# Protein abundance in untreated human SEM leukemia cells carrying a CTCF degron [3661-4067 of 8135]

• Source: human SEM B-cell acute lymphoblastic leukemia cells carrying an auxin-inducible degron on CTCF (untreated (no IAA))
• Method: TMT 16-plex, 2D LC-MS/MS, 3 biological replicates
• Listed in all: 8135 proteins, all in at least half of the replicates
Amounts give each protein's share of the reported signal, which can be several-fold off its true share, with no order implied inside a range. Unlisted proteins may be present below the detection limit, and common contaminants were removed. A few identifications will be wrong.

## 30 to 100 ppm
• ABHD14A-ACY1 [A0A1B0GW23]
• ACAD8 [Q9UKU7]
• ACY1 [Q03154]
• ANKRD13A [Q8IZ07]
• AP3B2 [Q13367]
• ARIH2 [O95376]
• BARD1 [Q99728]
• BNIP2 [Q12982]
• BST2 [Q10589]
• C12orf10 [Q96CT6]
• CDC20 [Q12834]
• CDIP1_4564079_169aa
• CEP250 [Q9BV73]
• CETN3 [E5RJF8]
• CHMP7 [Q8WUX9]
• CIAO1 [O76071]
• COMMD3-BMI1 [R4GMX3]
• CSRP1 [P21291]
• CTSA [P10619]
• CWC25 [Q9NXE8]
• CXorf38 [Q8TB03]
• CXXC1 [Q9P0U4]
• DAAM1 [Q9Y4D1]
• DDX31 [Q9H8H2]
• DGKE [P52429]
• DIAPH2 [O60879]
• DIP2A [Q14689]
• DNAH6 [Q9C0G6]
• EAPP [Q56P03]
• EHBP1L1 [Q8N3D4]
• EIF2B4 [Q9UI10]
• EIF4ENIF1 [Q9NRA8]
• EIF6 [P56537]
• EME1 [Q96AY2]
• ENO3 [P13929]
• ETNK1 [Q9HBU6]
• FKBP7 [Q9Y680]
• FMNL1 [O95466]
• FNBP1 [Q96RU3]
• FNBP4 [Q8N3X1]
• FOXJ2 [Q9P0K8]
• GIPC1 [O14908]
• GLA [P06280]
• GNA11 [P29992]
• GNA12 [Q03113]
• GNAQ [P50148]
• GNAZ [P19086]
• GPALPP1 [Q8IXQ4]
• GPATCH11 [Q8N954]
• GPCPD1 [Q9NPB8]
• GPX4 [P36969]
• GTF3C2 [Q8WUA4]
• HRAS [P01112]
• HVCN1 [Q96D96]
• IGF2BP1 [Q9NZI8]
• IGSF3 [O75054]
• IMP3 [Q9NV31]
• IMP4 [Q96G21]
• INTS7 [Q9NVH2]
• IRF8 [Q02556]
• ISOC1 [Q96CN7]
• JAK3 [P52333]
• JMJD1C [Q15652]
• KATNAL1 [Q9BW62]
• KDM4B [F5GX28]
• KLC2 [Q9H0B6]
• KNOP1 [Q1ED39]
• LTN1 [O94822]
• MADD [Q8WXG6]
• MAN2A1 [Q16706]
• MAN2B1 [O00754]
• MAPK8 [P45983]
• MAPKAPK5 [Q8IW41]
• MASTL [Q96GX5]
• MFF [Q9GZY8]
• MICALL1 [Q8N3F8]
• MOB3B [Q86TA1]
• MRPL19 [P49406]
• MRRF [Q96E11]
• MTHFS [P49914]
• MXRA7 [P84157]
• MYG1 [Q9HB07]
• NDUFC2 [O95298]
• NFATC2IP [Q8NCF5]
• NRBF2 [Q96F24]
• OSBPL11 [Q9BXB4]
• PAAF1 [Q9BRP4]
• PBX2 [P40425]
• PCGF2 [P35227]
• PEPD [P12955]
• PGRMC2 [O15173]
• PHF23 [Q9BUL5]
• PIGA_15353634_11aa
• PIP5K1A [Q99755]
• PLCB2 [Q00722]
• PNISR [Q8TF01]
• POLR1B [Q9H9Y6]
• POLR3E [Q9NVU0]
• PPCS [Q9HAB8]
• PPP1R9B [Q96SB3]
• PRKCE [Q02156]
• PSMD5 [Q16401]
• PTGR3 [Q8N4Q0]
• Q5IBP5 AKAP9-BRAF fusion protein
• Q6ZP26 cDNA FLJ26672 fis, clone MPG03403, highly similar to Ligatin (Hepatocellular carcinoma-associated antigen 56)
• RAPGEF5 [A0A590UJR0]
• RCL1 [Q9Y2P8]
• RSBN1L [Q6PCB5]
• SBNO2 [Q9Y2G9]
• SEC61B [P60468]
• SLC19A1 [P41440]
• SMAD1 [Q15797]
• SMAD5 [Q99717]
• SMG1 [Q96Q15]
• SPAST [Q9UBP0]
• SPG11 [Q96JI7]
• SQLE [Q14534]
• SRCAP [Q6ZRS2]
• STAM [Q92783]
• TAF6 [P49848]
• TBCE [Q15813]
• TFB1M [Q8WVM0]
• THAP11 [Q96EK4]
• THUMPD3 [Q9BV44]
• TMCO6 [Q96DC7]
• TRAPPC12 [Q8WVT3]
• TRIM21 [P19474]
• TRIM38 [O00635]
• WARS2 [Q9UGM6]
• ZFP106 [A0A024R9R5]
• ZHX1 [Q9UKY1]
• ZMYND11 [Q15326]
• ZNF146 [Q15072]
• ZNF260 [Q3ZCT1]
• ZNF598 [Q86UK7]

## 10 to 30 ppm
• AAGAB [Q6PD74]
• ABI2 [Q9NYB9]
• ABR [Q12979]
• AGAP2 [Q99490]
• AGL [P35573]
• AKAP9 [Q99996]
• ALG1 [Q9BT22]
• ANAPC5 [Q9UJX4]
• ANKZF1 [Q9H8Y5]
• ANLN [Q9NQW6]
• APOBEC3B [Q9UH17]
• ARHGAP35 [Q9NRY4]
• ARL8A [Q96BM9]
• ATG9A [Q7Z3C6]
• ATL2 [Q8NHH9]
• ATP13A1 [Q9HD20]
• ATP5MJ [P56378]
• ATP8A1 [Q9Y2Q0]
• AURKA [O14965]
• AUTS2 [Q8WXX7]
• B4DNX8 cDNA FLJ60744, moderately similar to B-cell lymphoma 9 protein
• B4DSH0 cDNA FLJ56240, highly similar to Dedicator of cytokinesis protein 7
• B4DTK3 cDNA FLJ57891, highly similar to Tropomyosin beta chain
• B4DU09 cDNA FLJ55295, highly similar to Nuclear factor of activated T-cells,cytoplasmic 4
• BCAP29 [Q9UHQ4]
• BCKDHA [P12694]
• BRMS1 [Q9HCU9]
• BUD13 [Q9BRD0]
• C1D [Q13901]
• C3UMV2 EWSR1/NFATC2 fusion protein
• CASP10 [Q92851]
• CBX4 [O00257]
• CCDC43 [Q96MW1]
• CCDC91 [Q7Z6B0]
• CD96 [P40200]
• CDC16 [Q13042]
• CDK9 [P50750]
• CDKN1B [P46527]
• CENPT [Q96BT3]
• CENPU [Q71F23]
• CHML [P26374]
• CINP [Q9BW66]
• CIR1 [Q86X95]
• CLEC11A [Q9Y240]
• CNOT11 [Q9UKZ1]
• COG7 [P83436]
• CPAP [Q9HC77]
• CRY1 [Q16526]
• CTNNA2 [P26232]
• CTSC [P53634]
• CWF19L2 [Q2TBE0]
• DAG1 [Q14118]
• DCP2 [Q8IU60]
• DDX28 [Q9NUL7]
• DDX51 [Q8N8A6]
• DHODH [Q02127]
• DHX40 [Q8IX18]
• DIS3L [Q8TF46]
• DNAJB14 [Q8TBM8]
• DNAJC3 [Q13217]
• DNMT3A [Q9Y6K1]
• DNTTIP1 [Q9H147]
• DPP9 [Q86TI2]
• DVL3 [Q92997]
• ELL2 [O00472]
• ERCC4 [Q92889]
• ERCC5 [P28715]
• ERCC6L [Q2NKX8]
• ETFDH [Q16134]
• FAM162A [Q96A26]
• FASTKD5 [Q7L8L6]
• FCF1 [Q9Y324]
• FLAD1 [Q8NFF5]
• FOXG1 [P55316]
• FOXK1 [P85037]
• FOXN2 [P32314]
• FOXN3 [O00409]
• FUT8 [Q9BYC5]
• GADD45GIP1 [Q8TAE8]
• GEMIN2 [O14893]
• GLE1 [Q53GS7]
• GNL3L [Q9NVN8]
• GOLGA2 [Q08379]
• GOLM2 [Q6P4E1]
• GTF2B [Q00403]
• GTPBP6 [O43824]
• HAGH [Q16775]
• HAUS7 [Q99871]
• HDAC5 [Q9UQL6]
• HSD17B7 [P56937]
• ICE1 [Q9Y2F5]
• IFI35 [P80217]
• IFT27 [Q9BW83]
• INPP5B [P32019]
• INTS4 [Q96HW7]
• ISG20 [Q96AZ6]
• ISG20L2 [Q9H9L3]
• ITGB5 [P18084]
• ITPR1 [Q14643]
• KDM2A [Q9Y2K7]
• KIAA0930 [Q6ICG6]
• KIFBP [Q96EK5]
• KTI12 [Q96EK9]
• LAGE3 [Q14657]
• LCP2 [Q13094]
• LEMD2 [Q8NC56]
• LENG1 [Q96BZ8]
• LRCH4 [O75427]
• LRRC20 [Q8TCA0]
• LRRC41 [Q15345]
• LRRC8C [Q8TDW0]
• LSP1 [P33241]
• MALT1 [Q9UDY8]
• MAST1 [Q9Y2H9]
• MAST3 [O60307]
• MAVS [Q7Z434]
• MCRS1 [Q96EZ8]
• MED1 [Q15648]
• MED10 [Q9BTT4]
• MED17 [A0A1W2PS27]
• METTL16 [Q86W50]
• METTL26 [Q96S19]
• MFSD11 [O43934]
• MIS18BP1 [Q6P0N0]
• MKRN2 [Q9H000]
• MON2 [Q7Z3U7]
• MRPL18 [Q9H0U6]
• MRPL39 [Q9NYK5]
• MTMR12 [Q9C0I1]
• MTMR9 [Q96QG7]
• MTPAP [Q9NVV4]
• MTR [Q99707]
• MTX2 [O75431]
• MYBPC1 [Q00872]
• MYL6B [P14649]
• NBAS [A2RRP1]
• NCOA7 [Q8NI08]
• NCOR2 [Q9Y618]
• NCSTN [Q92542]
• NDC1 [Q9BTX1]
• NDUFB2 [O95178]
• NEMP1 [O14524]
• NFATC1 [O95644]
• NFATC3 [Q12968]
• NFX1 [Q12986]
• NGDN [Q8NEJ9]
• NKAP [Q8N5F7]
• NQO1 [P15559]
• NSA2 [O95478]
• NSMCE3 [Q96MG7]
• NT5C [Q8TCD5]
• NUDT1 [P36639]
• NUDT9 [Q9BW91]
• OS9 [Q13438]
• PAIP1 [Q9H074]
• PAIP2B [Q9ULR5]
• PANK4 [A0A494C169]
• PARD3 [Q8TEW0]
• PATZ1 [Q9HBE1]
• PAXBP1 [Q9Y5B6]
• PBDC1 [Q9BVG4]
• PCF11 [O94913]
• PCNT [O95613]
• PCTP [Q9UKL6]
• PDF [Q9HBH1]
• PDLIM5 [Q96HC4]
• PDRG1 [Q9NUG6]
• PEX3 [P56589]
• PHF2 [O75151]
• PHF20L1 [A8MW92]
• PLEKHA5 [Q9HAU0]
• PLGRKT [Q9HBL7]
• PMF1 [Q6P1K2]
• PMS1 [P54277]
• PNKD [Q8N490]
• PNKP [Q96T60]
• PPM1A [P35813]
• PPP1R21 [Q6ZMI0]
• PRC1 [O43663]
• PRPF18 [Q99633]
• PRPF40B [Q6NWY9]
• PSD3 [D3DSQ2]
• PTEN [P60484]
• PTPMT1 [Q8WUK0]
• PTPN23 [Q9H3S7]
• PTTG1 [O95997]
• PTTG2 [Q9NZH5]
• PYCR1 [P32322]
• Q59FC9 Enigma homolog
• RAB43 [Q86YS6]
• RAB6C [Q9H0N0]
• RAI14 [Q9P0K7]
• RALBP1 [Q15311]
• RARS2 [Q5T160]
• RCOR3 [Q9P2K3]
• REPIN1 [Q9BWE0]
• RETREG3 [Q86VR2]
• REV3L [O60673]
• RHOT1 [Q8IXI2]
• RHOT2 [Q8IXI1]
• RIOX1 [Q9H6W3]
• RLF [Q13129]
• RMC1 [Q96DM3]
• RNF2 [Q99496]
• RUFY2 [Q8WXA3]
• RUFY3 [Q7L099]
• RUSF1 [Q96GQ5]
• SAP30L [Q9HAJ7]
• SEC24B [O95487]
• SFSWAP [Q12872]
• SGSM3 [Q96HU1]
• SH3BP1 [Q9Y3L3]
• SLAMF1 [Q13291]
• SLC25A10 [Q9UBX3]
• SLC25A19 [Q9HC21]
• SLC2A3 [P11169]
• SLC39A10 [Q9ULF5]
• SMAD9 [O15198]
• SNAP29 [O95721]
• SNAPC4 [Q5SXM2]
• SNUPN [O95149]
• SNX18 [Q96RF0]
• SNX4 [O95219]
• SORBS1 [Q9BX66]
• SPINDOC [Q9BUA3]
• SRR [Q9GZT4]
• SSBP2 [P81877]
• STAM2 [O75886]
• STAT2 [P52630]
• STRN [O43815]
• STX4 [Q12846]
• TACO1 [Q9BSH4]
• TAF12 [Q16514]
• TARBP1 [Q13395]
• TARBP2 [Q15633]
• TASOR2 [A0A2R8YH03]
• TBC1D13 [Q9NVG8]
• TBC1D9B [Q66K14]
• TCF4 [P15884]
• THOC6 [Q86W42]
• TNIP1 [Q15025]
• TRIM32 [Q13049]
• TRIM5 [Q9C035]
• TRMT1L [Q7Z2T5]
• TRPM7 [Q96QT4]
• TST [Q16762]
• TUT7 [Q5VYS8]
• UACA [Q9BZF9]
• UBAC2 [Q8NBM4]
• UBFD1 [O14562]
• UBN1 [Q9NPG3]
• uc002ddu.1
• uc003xde.2
• USE1 [Q9NZ43]
• VGLL4 [Q14135]
• VPS28 [Q9UK41]
• VPS51 [Q9UID3]
• WASF1 [Q92558]
• WDR7 [Q9Y4E6]
• WDTC1 [Q8N5D0]
• YAF2 [Q8IY57]
• ZC4H2 [Q9NQZ6]
• ZDHHC5 [Q9C0B5]
• ZFYVE16 [Q7Z3T8]
• ZMYM1 [Q5SVZ6]
• ZNF143 [P52747]
• ZNF292 [O60281]
• ZNF609 [O15014]
• ZNF724 [A8MTY0]
• ZNF726 [A6NNF4]
• ZNF800 [Q2TB10]
• ZZZ3 [Q8IYH5]